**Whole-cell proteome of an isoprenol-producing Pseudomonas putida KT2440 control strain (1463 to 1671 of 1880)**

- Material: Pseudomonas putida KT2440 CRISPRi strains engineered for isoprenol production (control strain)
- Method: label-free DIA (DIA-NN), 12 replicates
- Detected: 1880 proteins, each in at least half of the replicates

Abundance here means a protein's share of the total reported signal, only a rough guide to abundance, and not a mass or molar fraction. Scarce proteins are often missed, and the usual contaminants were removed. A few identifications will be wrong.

rank	gene	description	share (ppm)	found_in
1463	PP_4313	Peptidyl-prolyl cis-trans isomerase	38	11/12
1464	murB	UDP-N-acetylenolpyruvoylglucosamine reductase	38	12/12
1465	PP_1644	NAD(P)H dehydrogenase (Quinone)	38	12/12
1466	maf-1	dTTP/UTP pyrophosphatase	38	12/12
1467	PP_0063	Lipid A biosynthesis lauroyl acyltransferase	38	11/12
1468	PP_4819	Zinc finger/thioredoxin putative domain-containing protein	38	10/12
1469	PP_4954	Uncharacterized protein	37	11/12
1470	actP-I	Acetate permease	37	9/12
1471	xseA	Exodeoxyribonuclease 7 large subunit	37	12/12
1472	PP_1503	DUF4398 domain-containing protein	37	12/12
1473	PP_5094	Pyridoxal phosphate homeostasis protein	36	11/12
1474	PP_5113	Predicted Zn-dependent peptidases	36	12/12
1475	gcvH1	Glycine cleavage system H protein 1	36	12/12
1476	rimP	Ribosome maturation factor RimP	36	12/12
1477	PP_1722	ABC transporter, ATP-binding protein	36	12/12
1478	PP_3509	Bleomycin resistance protein	36	12/12
1479	glpR	DNA-binding transcriptional repressor-GlpR-glycerol-3-phosphate	36	10/12
1480	PP_0637	Transposase	36	7/12
1481	estC	Carboxylesterase	36	11/12
1482	gstB	Glutathione S-transferase reducing arsenate to arsenite	36	11/12
1483	PP_3092	Type IV / VI secretion system DotU domain-containing protein	36	12/12
1484	ccoP-II	Cbb3-type cytochrome c oxidase subunit	36	12/12
1485	waaA	3-deoxy-D-manno-octulosonic acid transferase	36	12/12
1486	ccoN-II	cytochrome-c oxidase	36	12/12
1487	PP_4769	NYN domain-containing protein	36	11/12
1488	xseB	Exodeoxyribonuclease 7 small subunit	36	10/12
1489	recG	ATP-dependent DNA helicase RecG	36	12/12
1490	opdP	Glycine-glutamate dipeptide porin	35	12/12
1491	urtE	Urea ABC transporter, ATP-binding protein	35	12/12
1492	ubiJ	Ubiquinone biosynthesis accessory factor UbiJ	35	12/12
1493	PP_3762	Response regulator	35	9/12
1494	czcR-I	Two component heavy metal response regulator	35	10/12
1495	PP_1359	Membrane protein FxsA	35	12/12
1496	PP_5658	Uncharacterized protein	35	12/12
1497	nhaA2	Na(+)/H(+) antiporter NhaA 2	34	12/12
1498	PP_0871	Glycine betaine/carnitine/choline ABC transporter, permease protein	34	11/12
1499	PP_3192	YheO domain-containing protein	34	12/12
1500	PP_5710	Lipoprotein	34	12/12
1501	ureB	Urease subunit beta	34	12/12
1502	PP_2354	histidine kinase	34	12/12
1503	PP_0353	Exonuclease	34	12/12
1504	yhdX	Amino acid ABC transporter-permease subunit	34	12/12
1505	opdH	Tricarboxylate-specific outer membrane porin	34	11/12
1506	PP_1842	Glutamine amidotransferase, class I	34	12/12
1507	PP_0085	DUF883 domain-containing protein	34	12/12
1508	PP_1526	Beta-(1-3)-glucosyl transferase	34	12/12
1509	phnX	Phosphonoacetaldehyde hydrolase	34	12/12
1510	PP_4199	Lipoprotein	34	11/12
1511	PP_0544	Arginine/agmatine antiporter	33	11/12
1512	osmC	Stress-induced peroxiredoxin, lipoyl-dependent peroxidase	33	9/12
1513	prpD	2-methylcitrate dehydratase	33	12/12
1514	nudL	NUDIX hydrolase with low 3-phosphohydroxypyruvate phosphatase activity	33	12/12
1515	yejF	Microcin C transporter-ATP binding subunit	33	12/12
1516	nuoA	NADH-quinone oxidoreductase subunit A	33	12/12
1517	PP_1459	CBS domain protein	33	11/12
1518	gstA	Protein GstA	32	12/12
1519	PP_0919	ATPase	32	12/12
1520	nudJ	Phosphatase NudJ	32	12/12
1521	PP_2140	PasA protein	32	11/12
1522	PP_2147	Peptidoglycan-binding protein CsiV	32	12/12
1523	PP_0614	N-carbamoyl-beta-alanine amidohydrolase/allantoine amidohydrolase 1	32	9/12
1524	PP_2678	Hydrolase	32	10/12
1525	PP_1968	TetR family transcriptional regulator	32	12/12
1526	PP_5378	Metal-binding protein	32	12/12
1527	folC	Dihydrofolate synthase/folylpolyglutamate synthase	32	12/12
1528	PP_0181	TIGR02647 family protein	32	12/12
1529	PP_5100	dITP/XTP pyrophosphatase	32	12/12
1530	PP_2306	Lipoprotein	32	12/12
1531	trpF	N-(5'-phosphoribosyl)anthranilate isomerase	32	12/12
1532	pucL	2-oxo-4-hydroxy-4-carboxy-5-ureidoimidazoline decarboxylase	32	11/12
1533	ccoO-I	Cytochrome c oxidase subunit, cbb3-type	31	11/12
1534	PP_1648	Uncharacterized protein	31	12/12
1535	PP_0408	Hydrolase or acyltransferase	31	10/12
1536	hda	Regulator of DnaA that prevents premature reinitiation of DNA replication	31	12/12
1537	PP_4938	Glycosyl transferase	31	12/12
1538	fdhE	Protein FdhE homolog	31	12/12
1539	hmgA	Homogentisate 1,2-dioxygenase	31	11/12
1540	PP_1120	LysR family transcriptional regulator	31	12/12
1541	hyi	Hydroxypyruvate isomerase	31	12/12
1542	PP_4114	ATP-binding protein	31	11/12
1543	PP_0163	Transcriptional regulator	30	10/12
1544	glpD	Glycerol-3-phosphate dehydrogenase	30	10/12
1545	mlaE	Intermembrane phospholipid transport system permease protein MlaE	30	12/12
1546	coaE	Dephospho-CoA kinase	30	12/12
1547	dpkA	Delta 1-piperideine-2-carboxylate reductase	30	12/12
1548	nth	Endonuclease III	30	12/12
1549	rseP	Zinc metalloprotease	30	11/12
1550	fadBA	3-hydroxyacyl-CoA dehydrogenase type-2	30	12/12
1551	PP_1721	Phosphoserine phosphatase	30	12/12
1552	PP_1519	Lipoprotein	29	12/12
1553	PP_0858	Methionine/glutamine aminotransferase	29	12/12
1554	pxpA2	5-oxoprolinase subunit A 2	29	12/12
1555	PP_5023	Amino acid ABC transporter, permease protein	29	11/12
1556	mtnA	Methylthioribose-1-phosphate isomerase	29	12/12
1557	sspB	ClpXP protease specificity-enhancing factor	29	10/12
1558	PP_4616	YebG family protein	29	11/12
1559	yqeF	Acetyl-CoA acetyltransferase	29	12/12
1560	PP_4555	YCII-related domain-containing protein	29	8/12
1561	PP_3361	Aminotransferase	29	11/12
1562	PP_5659	Uncharacterized protein	29	12/12
1563	glpE	Thiosulfate sulfurtransferase GlpE	29	12/12
1564	PP_0020	Uncharacterized protein	28	9/12
1565	pcm	Protein-L-isoaspartate O-methyltransferase	28	9/12
1566	PP_1970	Lipoprotein	28	12/12
1567	livF-II	High-affinity branched-chain amino acid transport ATP-binding protein	28	12/12
1568	nadD	Probable nicotinate-nucleotide adenylyltransferase	28	12/12
1569	PP_3225	D-isomer specific 2-hydroxyacid dehydrogenase family protein	28	10/12
1570	PP_1122	OmpA family protein	27	11/12
1571	PP_1363	Tetratricopeptide repeat protein	27	11/12
1572	PP_5350	Transcriptional regulator, RpiR family	27	9/12
1573	PP_2130	Soluble lytic transglycosylase	27	12/12
1574	queF	NADPH-dependent 7-cyano-7-deazaguanine reductase	27	10/12
1575	PP_4906	HDOD domain-containing protein	27	12/12
1576	rarA	Replication-associated recombination protein A	27	11/12
1577	ccmG	Holocytochrome c synthetase subunit	27	12/12
1578	fumC-I	Fumarate hydratase class II	27	12/12
1579	quiA	Quinate dehydrogenase (Quinone)	27	12/12
1580	PP_5331	Long-chain acyl-CoA thioester hydrolase	27	12/12
1581	ubiX	Flavin prenyltransferase UbiX	27	11/12
1582	PP_3669	Transcriptional regulator, LysR family	26	11/12
1583	aat	Leucyl/phenylalanyl-tRNA--protein transferase	26	11/12
1584	PP_1898	MotA/TolQ/ExbB proton channel family protein	26	8/12
1585	PP_2053	DUF3144 domain-containing protein	26	12/12
1586	PP_3242	diguanylate cyclase	26	8/12
1587	rsmB	Ribosomal RNA small subunit methyltransferase B	26	12/12
1588	PP_2277	Uncharacterized protein	26	11/12
1589	gcvP2	Glycine dehydrogenase (decarboxylating) 2	26	11/12
1590	PP_1633	Quorum-sensing-regulated virulence factor	25	12/12
1591	degS	Probable periplasmic serine endoprotease DegP-like	25	10/12
1592	PP_0019	Transcriptional regulator	25	12/12
1593	PP_2436	Transcriptional regulator, LysR family	25	12/12
1594	cioA	Ubiquinol oxidase subunit I, cyanide insensitive	25	11/12
1595	PP_3699	Uncharacterized protein	25	12/12
1596	hmgR	Hmg transcriptional repressor	25	11/12
1597	PP_2968	Nickel/cobalt efflux system	25	9/12
1598	PP_1126	Hydrolase	25	11/12
1599	PP_3227	Transcriptional regulator, LysR family	25	12/12
1600	PP_2474	Glutathione S-transferase family protein	25	12/12
1601	pduO	Corrinoid adenosyltransferase	25	11/12
1602	coq7	3-demethoxyubiquinol 3-hydroxylase	25	11/12
1603	srkA	Stress response kinase A	24	12/12
1604	PP_0918	3-beta hydroxysteroid dehydrogenase/isomerase family protein	24	9/12
1605	selU	tRNA 2-selenouridine synthase	24	10/12
1606	phoB	Phosphate regulon transcriptional regulatory protein PhoB	24	11/12
1607	PP_4916	Esterase	24	12/12
1608	fadH	2,4-dienoyl-CoA reductase	24	11/12
1609	PP_1498	Lipoprotein	24	11/12
1610	yhjG	Uncharacterized protein YhjG	24	11/12
1611	erpA	Iron-sulfur cluster insertion protein ErpA	24	12/12
1612	PP_3997	Glycosyl transferase	24	11/12
1613	czrSA	Sensor protein	24	11/12
1614	tsaB	tRNA threonylcarbamoyladenosine biosynthesis protein TsaB	23	12/12
1615	spuH	Spermidine/putrescine ABC transporter-permease subunit	23	12/12
1616	PP_4594	Cystathionine gamma-synthase	23	9/12
1617	PP_4732	Coenzyme Q-binding protein COQ10 START domain-containing protein	23	11/12
1618	rppH	RNA pyrophosphohydrolase	23	10/12
1619	cmoM	tRNA 5-carboxymethoxyuridine methyltransferase	23	11/12
1620	PP_1806	Arabinose 5-phosphate isomerase	23	10/12
1621	waaG	Lipopolysaccharide glucosyltransferase I	23	9/12
1622	PP_3950	Methyl-accepting chemotaxis transducer	22	12/12
1623	PP_3441	BioF2-like acetyltransferase domain-containing protein	22	12/12
1624	recD	RecBCD enzyme subunit RecD	22	12/12
1625	puuB	Gamma-glutamylputrescine oxidase	22	10/12
1626	PP_3359	Hydroxycinnamic acid degradation regulator	22	8/12
1627	yajR	Major facilitator superfamily (MFS) profile domain-containing protein	22	10/12
1628	PP_1142	DUF2288 domain-containing protein	22	11/12
1629	PP_5651	Uncharacterized protein	22	12/12
1630	PP_4306	S-adenosylmethionine-dependent methyltransferase domain-containing protein	22	12/12
1631	PP_5126	HDOD domain-containing protein	22	12/12
1632	PP_3558	Amino acid transporter, periplasmic amino acid-binding protein	22	11/12
1633	pstS	Phosphate-binding protein PstS	22	12/12
1634	PP_2475	Transcriptional regulator, TetR family	22	10/12
1635	copR-II	Transcriptional activator protein	22	11/12
1636	aacs	Acetoacetyl-coenzyme A synthetase	22	10/12
1637	PP_0707	Membrane protein	22	11/12
1638	PP_5391	Uncharacterized protein	22	11/12
1639	PP_2258	Sensory box protein	22	12/12
1640	rnhA	Ribonuclease HI	21	12/12
1641	PP_0747	Hypoxanthine-guanine phosphoribosyltransferase	21	8/12
1642	PP_4503	DNA-binding response regulator	21	9/12
1643	PP_4668	Transcriptional regulator, LysR family	21	12/12
1644	PP_0651	Acetyltransferase, GNAT family	21	10/12
1645	PP_0580	MaoC domain protein	21	9/12
1646	PP_2893	Translocation/assembly module TamB	21	11/12
1647	mltF	Membrane-bound lytic murein transglycosylase F	21	8/12
1648	PP_1631	AMP nucleosidase	21	10/12
1649	zwf	Glucose-6-phosphate 1-dehydrogenase	21	10/12
1650	fliL	Flagellar protein FliL	21	8/12
1651	PP_5267	Cytochrome c5	21	7/12
1652	cobI	Precorrin-2 C(20)-methyltransferase	20	11/12
1653	plsX	Phosphate acyltransferase	20	9/12
1654	PP_1418	Tricarboxylate transport protein TctC	20	12/12
1655	flgF	Flagellar basal-body rod protein FlgF	20	11/12
1656	ispF	2-C-methyl-D-erythritol 2,4-cyclodiphosphate synthase	20	12/12
1657	mdtB	Multidrug efflux transport system-membrane subunit	20	9/12
1658	PP_3134	Transferase	20	11/12
1659	galE	UDP-glucose 4-epimerase	20	11/12
1660	recB	RecBCD enzyme subunit RecB	20	11/12
1661	wbpY	Glycosyl transferase WbpY	20	11/12
1662	PP_2036	4-hydroxy-tetrahydrodipicolinate synthase	19	9/12
1663	PP_0120	High-affinity zinc uptake system protein ZnuA	19	12/12
1664	PP_4345	Transcriptional regulator, GntR family	19	12/12
1665	alr	Broad specificity amino-acid racemase	19	11/12
1666	fdxA	Ferredoxin 1	19	12/12
1667	PP_5432	DUF2789 domain-containing protein	19	8/12
1668	PP_1146	Lipoprotein	19	12/12
1669	PP_2447	Peptidase C39 family protein	19	10/12
1670	PP_5517	Phage protein	19	10/12
1671	aguA	Agmatine deiminase	19	12/12